## Hydrolase, alpha/beta fold family, putative (Tc00.1047053503399.20) in Trypanosoma cruzi

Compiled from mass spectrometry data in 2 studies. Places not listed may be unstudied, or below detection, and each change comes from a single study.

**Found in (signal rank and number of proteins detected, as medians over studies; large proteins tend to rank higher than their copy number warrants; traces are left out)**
• amastigotes [rank 1200 of 4700 (1 study)]
• cultured cells [rank 770 of 1900 (1 study)]
• epimastigotes [rank 3200 of 7500 (1 study)]
• trypomastigotes [rank 2300 of 3400 (1 study)]

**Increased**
• amastigote vs epimastigote stage [Trypanosoma cruzi CL Brener parasites]: 3.4-fold (n=8)